Plasma membrane proteins of two human brain endothelial cell lines, HBMEC/ciβ versus hCMEC/D3 (1 to 388 of 777)

hCMEC/D3 and HBMEC/ciβ are two independently derived, immortalized human brain microvascular endothelial cell lines used to model the blood-brain barrier. Their enriched plasma membrane fractions were compared to see how the surface proteomes of the two models differ.

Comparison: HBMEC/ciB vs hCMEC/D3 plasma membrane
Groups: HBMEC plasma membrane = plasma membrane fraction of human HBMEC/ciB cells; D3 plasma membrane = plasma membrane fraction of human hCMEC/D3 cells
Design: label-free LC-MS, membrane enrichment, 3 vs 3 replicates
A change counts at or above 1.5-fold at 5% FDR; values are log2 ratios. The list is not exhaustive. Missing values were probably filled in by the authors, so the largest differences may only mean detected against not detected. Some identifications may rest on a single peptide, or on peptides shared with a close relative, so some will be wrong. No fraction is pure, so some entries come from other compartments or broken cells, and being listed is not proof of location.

Of 2348 proteins tested, 342 were higher and 435 lower in “HBMEC plasma membrane” than in “D3 plasma membrane”.

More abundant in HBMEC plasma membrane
Gene name	Description	Log2 ratio
PECAM1	Platelet endothelial cell adhesion molecule	+5.2
JAM3	Junctional adhesion molecule C	+4.9
S1PR1	Sphingosine 1-phosphate receptor 1	+4.7
MYCT1	Myc target protein 1	+4.1
NES	Nestin	+4.1
RCN3	Reticulocalbin-3	+4.0
PLXND1	Plexin-D1	+3.9
LGALS9	Galectin-9	+3.7
ICAM2	Intercellular adhesion molecule 2	+3.7
PRXL2A	Peroxiredoxin-like 2A	+3.6
SLC23A2	Solute carrier family 23 member 2	+3.5
HYAL2	Hyaluronidase-2	+3.5
TPM2	Tropomyosin beta chain	+3.4
OAS1	2'-5'-oligoadenylate synthase 1	+3.4
NOS3	Nitric oxide synthase 3	+3.3
ENG	Endoglin	+3.3
KDR	Vascular endothelial growth factor receptor 2	+3.2
MYO1D	Unconventional myosin-Id	+3.2
CLIC2	Chloride intracellular channel protein 2	+3.2
MMRN2	Multimerin-2	+3.2
MX1	Interferon-induced GTP-binding protein Mx1	+3.2
IGF2BP1	Insulin-like growth factor 2 mRNA-binding protein 1	+3.1
TERT	Telomerase reverse transcriptase	+3.1
SAMD9	Sterile alpha motif domain-containing protein 9	+3.0
ADGRL4	Adhesion G protein-coupled receptor L4	+2.9
GALC	Galactocerebrosidase	+2.9
LXN	Latexin	+2.9
HSPB1	Heat shock protein beta-1	+2.8
TP53I11	Tumor protein p53-inducible protein 11	+2.8
GIMAP1	GTPase IMAP family member 1	+2.6
LRRC32	Transforming growth factor beta activator LRRC32	+2.6
MPZL2	Myelin protein zero-like protein 2	+2.6
GYS1	Glycogen [starch] synthase, muscle	+2.6
VWF	von Willebrand factor	+2.6
TEK	Angiopoietin-1 receptor	+2.6
ESAM	Endothelial cell-selective adhesion molecule	+2.5
PTGFRN	Prostaglandin F2 receptor negative regulator	+2.5
BST2	Bone marrow stromal antigen 2	+2.5
UQCC5	Ubiquinol-cytochrome c reductase complex assembly factor 5	+2.5
THBS1	Thrombospondin-1	+2.4
TXNDC5	Thioredoxin domain-containing protein 5	+2.4
RASIP1	Ras-interacting protein 1	+2.4
XXYLT1	Xyloside xylosyltransferase 1	+2.4
HARS1	Histidine--tRNA ligase, cytoplasmic	+2.4
PTPRB	Receptor-type tyrosine-protein phosphatase beta	+2.4
ADAM15	Disintegrin and metalloproteinase domain-containing protein 15	+2.4
DTX3L	E3 ubiquitin-protein ligase DTX3L	+2.4
EFEMP1	EGF-containing fibulin-like extracellular matrix protein 1	+2.3
GYG1	Glycogenin-1	+2.3
TMEM35A	Novel acetylcholine receptor chaperone	+2.2
ECSCR	Endothelial cell-specific chemotaxis regulator	+2.1
RHOB	Rho-related GTP-binding protein RhoB	+2.1
UCHL1	Ubiquitin carboxyl-terminal hydrolase isozyme L1	+2.1
MARCKSL1	MARCKS-related protein	+2.1
PFN2	Profilin-2	+2.1
CLGN	Calmegin	+2.1
PVR	Poliovirus receptor	+2.0
TRIM28	Transcription intermediary factor 1-beta	+2.0
FERMT3	Fermitin family homolog 3	+2.0
CCN2	CCN family member 2	+2.0
PRCP	Lysosomal Pro-X carboxypeptidase	+1.9
MCAM	Cell surface glycoprotein MUC18	+1.9
PLAA	Phospholipase A-2-activating protein	+1.9
OAS2	2'-5'-oligoadenylate synthase 2	+1.8
RALA	Ras-related protein Ral-A	+1.8
WFS1	Wolframin	+1.8
PARP14	Protein mono-ADP-ribosyltransferase PARP14	+1.8
FCGRT	IgG receptor FcRn large subunit p51	+1.8
STING1	Stimulator of interferon genes protein	+1.8
LPCAT2	Lysophosphatidylcholine acyltransferase 2	+1.8
WARS1	Tryptophan--tRNA ligase, cytoplasmic	+1.8
PROCR	Endothelial protein C receptor	+1.8
PARP9	Protein mono-ADP-ribosyltransferase PARP9	+1.7
FTL	Ferritin light chain	+1.7
NMT2	Glycylpeptide N-tetradecanoyltransferase 2	+1.7
CLEC14A	C-type lectin domain family 14 member A	+1.7
SLITRK4	SLIT and NTRK-like protein 4	+1.7
GSTM3	Glutathione S-transferase Mu 3	+1.7
STAT1	Signal transducer and activator of transcription 1-alpha/beta	+1.7
HMGB1	High mobility group protein B1	+1.7
TCAF2	TRPM8 channel-associated factor 2	+1.6
GPI	Glucose-6-phosphate isomerase	+1.6
PNP	Purine nucleoside phosphorylase	+1.6
TGM2	Protein-glutamine gamma-glutamyltransferase 2	+1.6
CD59	CD59 glycoprotein	+1.6
CNBP	CCHC-type zinc finger nucleic acid binding protein	+1.6
PGD	6-phosphogluconate dehydrogenase, decarboxylating	+1.6
ARHGDIB	Rho GDP-dissociation inhibitor 2	+1.5
EPHB4	Ephrin type-B receptor 4	+1.5
NMI	N-myc-interactor	+1.5
NSFL1C	NSFL1 cofactor p47	+1.5
PRDX1	Peroxiredoxin-1	+1.5
PLAUR	Urokinase plasminogen activator surface receptor	+1.5
ACLY	ATP-citrate synthase	+1.5
GNG5	Guanine nucleotide-binding protein G(I)/G(S)/G(O) subunit gamma-5	+1.5
BLMH	Bleomycin hydrolase	+1.5
VCP	Transitional endoplasmic reticulum ATPase	+1.5
BCL2L12	Bcl-2-like protein 12	+1.5
IGFBP7	Insulin-like growth factor-binding protein 7	+1.4
ISG15	Ubiquitin-like protein ISG15	+1.4
TBCA	Tubulin-specific chaperone A	+1.4
PSMB7	Proteasome subunit beta type-7	+1.4
SRI	Sorcin	+1.4
SLC12A2	Solute carrier family 12 member 2	+1.4
HMGB3	High mobility group protein B3	+1.4
DNASE1L1	Deoxyribonuclease-1-like 1	+1.4
ACADVL	Very long-chain specific acyl-CoA dehydrogenase, mitochondrial	+1.4
CLPTM1	Putative lipid scramblase CLPTM1	+1.4
IFIT1	Antiviral innate immune response effector IFIT1	+1.4
FKBP1A	Peptidyl-prolyl cis-trans isomerase FKBP1A	+1.4
ABRACL	Costars family protein ABRACL	+1.4
SLK	STE20-like serine/threonine-protein kinase	+1.4
PSMD12	26S proteasome non-ATPase regulatory subunit 12	+1.4
HSP90AA1	Heat shock protein HSP 90-alpha	+1.3
CAPN5	Calpain-5	+1.3
GRSF1	G-rich sequence factor 1	+1.3
AKAP12	A-kinase anchor protein 12	+1.3
PFKM	ATP-dependent 6-phosphofructokinase, muscle type	+1.3
PSMD7	26S proteasome non-ATPase regulatory subunit 7	+1.3
CRIP2	Cysteine-rich protein 2	+1.3
NME1	Nucleoside diphosphate kinase A	+1.3
LRRC8C	Volume-regulated anion channel subunit LRRC8C	+1.3
LAP3	Cytosol aminopeptidase	+1.3
CAPN1	Calpain-1 catalytic subunit	+1.3
TALDO1	Transaldolase	+1.3
DNAJC7	DnaJ homolog subfamily C member 7	+1.3
ACOX3	Peroxisomal acyl-coenzyme A oxidase 3	+1.3
PSMD6	26S proteasome non-ATPase regulatory subunit 6	+1.3
PTPRF	Receptor-type tyrosine-protein phosphatase F	+1.3
ALDH2	Aldehyde dehydrogenase, mitochondrial	+1.2
RCC2	Protein RCC2	+1.2
HSPH1	Heat shock protein 105 kDa	+1.2
FSCN1	Fascin	+1.2
CTSZ	Cathepsin Z	+1.2
MGST2	Microsomal glutathione S-transferase 2	+1.2
SH3PXD2B	SH3 and PX domain-containing protein 2B	+1.2
EIF5	Eukaryotic translation initiation factor 5	+1.2
SH3BGRL3	SH3 domain-binding glutamic acid-rich-like protein 3	+1.2
LETM1	Mitochondrial proton/calcium exchanger protein	+1.2
PLXNA2	Plexin-A2	+1.2
PSMD2	26S proteasome non-ATPase regulatory subunit 2	+1.2
CDH5	Cadherin-5	+1.2
CD109	CD109 antigen	+1.2
PSMD11	26S proteasome non-ATPase regulatory subunit 11	+1.2
APRT	Adenine phosphoribosyltransferase	+1.2
PSMD3	26S proteasome non-ATPase regulatory subunit 3	+1.2
GSTP1	Glutathione S-transferase P	+1.2
PTMA	Prothymosin alpha	+1.2
KPNA4	Importin subunit alpha-3	+1.2
F11R	Junctional adhesion molecule A	+1.2
DYSF	Dysferlin	+1.2
ELOB	Elongin-B	+1.2
TPT1	Translationally-controlled tumor protein	+1.1
GLRX3	Glutaredoxin-3	+1.1
GLS	Glutaminase kidney isoform, mitochondrial	+1.1
HSP90AB1	Heat shock protein HSP 90-beta	+1.1
SERPINE1	Plasminogen activator inhibitor 1	+1.1
GSTO1	Glutathione S-transferase omega-1	+1.1
SDF4	45 kDa calcium-binding protein	+1.1
LPCAT1	Lysophosphatidylcholine acyltransferase 1	+1.1
SRC	Proto-oncogene tyrosine-protein kinase Src	+1.1
POGLUT1	Protein O-glucosyltransferase 1	+1.1
CDC37	Hsp90 co-chaperone Cdc37	+1.1
EEF1G	Elongation factor 1-gamma	+1.1
EEF1B2	Elongation factor 1-beta	+1.1
OAS3	2'-5'-oligoadenylate synthase 3	+1.1
CAPNS1	Calpain small subunit 1	+1.1
STIP1	Stress-induced-phosphoprotein 1	+1.1
OSTF1	Osteoclast-stimulating factor 1	+1.1
NMT1	Glycylpeptide N-tetradecanoyltransferase 1	+1.1
PSMC2	26S proteasome regulatory subunit 7	+1.1
SH3BGRL	Adapter SH3BGRL	+1.1
MBOAT7	Membrane-bound acylglycerophosphatidylinositol O-acyltransferase MBOAT7	+1.0
TRIM25	E3 ubiquitin/ISG15 ligase TRIM25	+1.0
GMPS	GMP synthase [glutamine-hydrolyzing]	+1.0
P3H1	Prolyl 3-hydroxylase 1	+1.0
TIMMDC1	Complex I assembly factor TIMMDC1, mitochondrial	+1.0
PSMD13	26S proteasome non-ATPase regulatory subunit 13	+1.0
EIF2A	Eukaryotic translation initiation factor 2A	+1.0
ITGB3	Integrin beta-3	+1.0
NT5DC2	5'-nucleotidase domain-containing protein 2	+1.0
USP14	Ubiquitin carboxyl-terminal hydrolase 14	+1.0
STMN1	Stathmin	+1.0
DIAPH1	Protein diaphanous homolog 1	+1.0
CPNE3	Copine-3	+1.0
MYO5A	Unconventional myosin-Va	+1.0
GNAI1	Guanine nucleotide-binding protein G(i) subunit alpha-1	+1.0
DBN1	Drebrin	+1.0
PFDN6	Prefoldin subunit 6	+1.0
MSN	Moesin	+1.0
PRMT1	Protein arginine N-methyltransferase 1	+1.0
RIPOR1	Rho family-interacting cell polarization regulator 1	+1.0
TMEM109	Voltage-gated monoatomic cation channel TMEM109	+1.0
ATP11A	Phospholipid-transporting ATPase IH	+1.0

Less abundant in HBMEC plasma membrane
Gene name	Description	Log2 ratio
EDIL3	EGF-like repeat and discoidin I-like domain-containing protein 3	-4.7
HSD11B1	11-beta-hydroxysteroid dehydrogenase 1	-4.6
CLDN1	Claudin-1	-4.5
CDCP1	CUB domain-containing protein 1	-4.3
THY1	Thy-1 membrane glycoprotein	-4.2
SOD2	Superoxide dismutase [Mn], mitochondrial	-4.1
GUF1	Translation factor GUF1, mitochondrial	-4.1
CSPG4	Chondroitin sulfate proteoglycan 4	-4.0
FKBP11	Peptidyl-prolyl cis-trans isomerase FKBP11	-4.0
SLC38A5	Sodium-coupled neutral amino acid transporter 5	-4.0
DNER	Delta and Notch-like epidermal growth factor-related receptor	-4.0
KRT7	Keratin, type II cytoskeletal 7	-3.8
TMEM41B	Transmembrane protein 41B	-3.6
CDH13	Cadherin-13	-3.6
GNG2	Guanine nucleotide-binding protein G(I)/G(S)/G(O) subunit gamma-2	-3.5
DPP4	Dipeptidyl peptidase 4	-3.4
NMES1	Normal mucosa of esophagus-specific gene 1 protein	-3.4
NEXN	Nexilin	-3.3
CARS2	Probable cysteine--tRNA ligase, mitochondrial	-3.2
FAS	Tumor necrosis factor receptor superfamily member 6	-3.2
ITGA7	Integrin alpha-7	-3.2
HLA-B	HLA class I histocompatibility antigen, B alpha chain	-3.2
EGFR	Epidermal growth factor receptor	-3.2
NDUFA11	NADH dehydrogenase [ubiquinone] 1 alpha subcomplex subunit 11	-3.1
BDH1	D-beta-hydroxybutyrate dehydrogenase, mitochondrial	-3.1
CXCL5	C-X-C motif chemokine 5	-3.1
MAOA	Amine oxidase [flavin-containing] A	-3.1
ADGRE5	Adhesion G protein-coupled receptor E5	-3.1
MYL9	Myosin regulatory light polypeptide 9	-3.0
CD82	CD82 antigen	-2.9
SLC1A4	Neutral amino acid transporter A	-2.9
ITGA1	Integrin alpha-1	-2.9
GPC1	Glypican-1	-2.9
LGALS3BP	Galectin-3-binding protein	-2.9
EVI2B	Protein EVI2B	-2.9
GPNMB	Transmembrane glycoprotein NMB	-2.9
LGALS3	Galectin-3	-2.8
SDC1	Syndecan-1	-2.8
SLC38A2	Sodium-coupled neutral amino acid symporter 2	-2.8
RRAD	GTP-binding protein RAD	-2.8
DPYSL3	Dihydropyrimidinase-related protein 3	-2.8
SLC38A1	Sodium-coupled neutral amino acid symporter 1	-2.7
STXBP2	Syntaxin-binding protein 2	-2.7
PTGES	Prostaglandin E synthase	-2.7
RHBDF2	Inactive rhomboid protein 2	-2.7
ABCB1	ATP-dependent translocase ABCB1	-2.7
ERG28	Ergosterol biosynthetic protein 28 homolog	-2.7
KRT18	Keratin, type I cytoskeletal 18	-2.6
RASAL3	RAS protein activator like-3	-2.6
CAMK2D	Calcium/calmodulin-dependent protein kinase type II subunit delta	-2.6
LRP1	Prolow-density lipoprotein receptor-related protein 1	-2.6
CYBRD1	Plasma membrane ascorbate-dependent reductase CYBRD1	-2.5
MOXD1	DBH-like monooxygenase protein 1	-2.5
ADA	Adenosine deaminase	-2.5
PLXNB2	Plexin-B2	-2.5
MME	Neprilysin	-2.4
SLC2A1	Solute carrier family 2, facilitated glucose transporter member 1	-2.4
ALDH3B1	Aldehyde dehydrogenase family 3 member B1	-2.4
CASK	Peripheral plasma membrane protein CASK	-2.4
CD63	CD63 antigen	-2.4
PPL	Periplakin	-2.3
PTK7	Inactive tyrosine-protein kinase 7	-2.3
ATP8B1	Phospholipid-transporting ATPase IC	-2.3
DAGLB	Diacylglycerol lipase-beta	-2.3
AKR1B1	Aldo-keto reductase family 1 member B1	-2.3
STEAP3	Metalloreductase STEAP3	-2.3
TACSTD2	Tumor-associated calcium signal transducer 2	-2.3
NIBAN1	Protein Niban 1	-2.2
MYLK	Myosin light chain kinase, smooth muscle	-2.2
LMO7	LIM domain only protein 7	-2.2
GALNT7	N-acetylgalactosaminyltransferase 7	-2.2
PCK2	Phosphoenolpyruvate carboxykinase [GTP], mitochondrial	-2.2
ACSL5	Long-chain-fatty-acid--CoA ligase 5	-2.2
H1-0	Histone H1.0	-2.2
EPB41L1	Band 4.1-like protein 1	-2.1
TMEM184C	Transmembrane protein 184C	-2.1
TRPV2	Transient receptor potential cation channel subfamily V member 2	-2.1
MFGE8	Lactadherin	-2.1
KANK2	KN motif and ankyrin repeat domain-containing protein 2	-2.1
ITGA3	Integrin alpha-3	-2.1
SLC38A9	Neutral amino acid transporter 9	-2.1
DOCK10	Dedicator of cytokinesis protein 10	-2.1
ABLIM3	Actin-binding LIM protein 3	-2.1
ACO1	Cytoplasmic aconitate hydratase	-2.1
SLC7A1	High affinity cationic amino acid transporter 1	-2.1
TFRC	Transferrin receptor protein 1	-2.0
CD70	CD70 antigen	-2.0
SDC4	Syndecan-4	-2.0
GGT5	Glutathione hydrolase 5 proenzyme	-2.0
PKP2	Plakophilin-2	-2.0
CDH2	Cadherin-2	-2.0
LNPK	Endoplasmic reticulum junction formation protein lunapark	-2.0
CSRP2	Cysteine and glycine-rich protein 2	-2.0
BAIAP2	BAR/IMD domain-containing adapter protein 2	-1.9
MGST1	Microsomal glutathione S-transferase 1	-1.9
ATP2B1	Plasma membrane calcium-transporting ATPase 1	-1.9
DCBLD2	Discoidin, CUB and LCCL domain-containing protein 2	-1.9
TUBA4A	Tubulin alpha-4A chain	-1.9
CDKN2AIP	CDKN2A-interacting protein	-1.9
ASAH1	Acid ceramidase	-1.9
COL8A1	Collagen alpha-1(VIII) chain	-1.8
GOLGA4	Golgin subfamily A member 4	-1.8
HDHD5	Haloacid dehalogenase-like hydrolase domain-containing 5	-1.8
SIGMAR1	Sigma non-opioid intracellular receptor 1	-1.8
LPCAT3	Lysophospholipid acyltransferase 5	-1.8
SLC7A5	Large neutral amino acids transporter small subunit 1	-1.8
SLC43A3	Equilibrative nucleobase transporter 1	-1.8
LAMB2	Laminin subunit beta-2	-1.7
TPM1	Tropomyosin alpha-1 chain	-1.7
LRRC1	Leucine-rich repeat-containing protein 1	-1.7
ATP6V1A	V-type proton ATPase catalytic subunit A	-1.7
PYCR1	Pyrroline-5-carboxylate reductase 1, mitochondrial	-1.7
C3	Complement C3	-1.7
GLIPR2	Golgi-associated plant pathogenesis-related protein 1	-1.7
SELENOM	Selenoprotein M	-1.7
SGPL1	Sphingosine-1-phosphate lyase 1	-1.7
SEMA3C	Semaphorin-3C	-1.7
PALS2	Protein PALS2	-1.7
TXNRD2	Thioredoxin reductase 2, mitochondrial	-1.7
HTATIP2	Protein HTATIP2	-1.7
DTYMK	Thymidylate kinase	-1.6
SEC22B	Vesicle-trafficking protein SEC22b	-1.6
STX5	Syntaxin-5	-1.6
BASP1	Brain acid soluble protein 1	-1.6
IGF2R	Cation-independent mannose-6-phosphate receptor	-1.6
FAM114A1	Protein NOXP20	-1.6
HLA-A	HLA class I histocompatibility antigen, A alpha chain	-1.6
SERINC1	Serine incorporator 1	-1.6
KTN1	Kinectin	-1.6
COMT	Catechol O-methyltransferase	-1.6
AGFG1	Arf-GAP domain and FG repeat-containing protein 1	-1.6
DLG1	Disks large homolog 1	-1.6
GOLT1B	Vesicle transport protein GOT1B	-1.6
CALD1	Caldesmon	-1.6
BAG2	BAG family molecular chaperone regulator 2	-1.6
TPBG	Trophoblast glycoprotein	-1.6
NDUFA6	NADH dehydrogenase [ubiquinone] 1 alpha subcomplex subunit 6	-1.5
DOCK9	Dedicator of cytokinesis protein 9	-1.5
EMP3	Epithelial membrane protein 3	-1.5
MFSD12	Major facilitator superfamily domain-containing protein 12	-1.5
EMD	Emerin	-1.5
STK10	Serine/threonine-protein kinase 10	-1.5
HYCC1	Hyccin	-1.5
ENPP1	Ectonucleotide pyrophosphatase/phosphodiesterase family member 1	-1.5
ALCAM	CD166 antigen	-1.5
OCLN	Occludin	-1.5
LAMTOR2	Ragulator complex protein LAMTOR2	-1.4
LDLR	Low-density lipoprotein receptor	-1.4
CLCC1	Chloride channel CLIC-like protein 1	-1.4
GFM2	Ribosome-releasing factor 2, mitochondrial	-1.4
ABHD12	Lysophosphatidylserine lipase ABHD12	-1.4
MOSPD2	Motile sperm domain-containing protein 2	-1.4
LAMTOR4	Ragulator complex protein LAMTOR4	-1.4
RAB11FIP1	Rab11 family-interacting protein 1	-1.4
SLC7A11	Cystine/glutamate transporter	-1.4
FADS1	Acyl-CoA (8-3)-desaturase	-1.4
ITGA10	Integrin alpha-10	-1.4
PAG1	Phosphoprotein associated with glycosphingolipid-enriched microdomains 1	-1.4
ALDH6A1	Methylmalonate-semialdehyde/malonate-semialdehyde dehydrogenase [acylating], mitochondrial	-1.4
RAB23	Ras-related protein Rab-23	-1.4
SYTL4	Synaptotagmin-like protein 4	-1.4
LAMTOR1	Ragulator complex protein LAMTOR1	-1.4
LAMTOR5	Ragulator complex protein LAMTOR5	-1.4
CDS2	Phosphatidate cytidylyltransferase 2	-1.4
SLC3A2	Amino acid transporter heavy chain SLC3A2	-1.4
SCARB1	Scavenger receptor class B member 1	-1.4
ACSL1	Long-chain-fatty-acid--CoA ligase 1	-1.4
ARF6	ADP-ribosylation factor 6	-1.4
ADPGK	ADP-dependent glucokinase	-1.3
GALNT2	Polypeptide N-acetylgalactosaminyltransferase 2	-1.3
NRP1	Neuropilin-1	-1.3
OCC1	Overexpressed in colon carcinoma 1 protein	-1.3
ATP6V1H	V-type proton ATPase subunit H	-1.3
GOLGA2	Golgin subfamily A member 2	-1.3
ATP6V1B2	V-type proton ATPase subunit B, brain isoform	-1.3
RAB29	Ras-related protein Rab-7L1	-1.3
ATP6V1G1	V-type proton ATPase subunit G 1	-1.3
SFT2D1	Vesicle transport protein SFT2A	-1.3
DHODH	Dihydroorotate dehydrogenase (quinone), mitochondrial	-1.3
HSDL2	Hydroxysteroid dehydrogenase-like protein 2	-1.3
CYP51A1	Lanosterol 14-alpha demethylase	-1.3
TPP1	Tripeptidyl-peptidase 1	-1.3
ERLIN2	Erlin-2	-1.3
ATP6V1D	V-type proton ATPase subunit D	-1.3
LACTB	Serine beta-lactamase-like protein LACTB, mitochondrial	-1.3
SGSH	N-sulphoglucosamine sulphohydrolase	-1.3
TCIRG1	V-type proton ATPase 116 kDa subunit a 3	-1.3
LAMP1	Lysosome-associated membrane glycoprotein 1	-1.3
M6PR	Cation-dependent mannose-6-phosphate receptor	-1.2
FMNL1	Formin-like protein 1	-1.2
PRKDC	DNA-dependent protein kinase catalytic subunit	-1.2
CD55	Complement decay-accelerating factor	-1.2
FADS2	Acyl-CoA 6-desaturase	-1.2
PTPRG	Receptor-type tyrosine-protein phosphatase gamma	-1.2

Endothelial markers PECAM1, KDR, NOS3, endoglin, ICAM2 and S1PR1 are higher in HBMEC/ciβ, as are the interferon-induced proteins MX1 and OAS1. hCMEC/D3 shows more claudin-1, keratin 7, THY1 and CSPG4. The two lines come from different donors, so some differences, such as HLA-B levels, may reflect donor genotype rather than endothelial phenotype.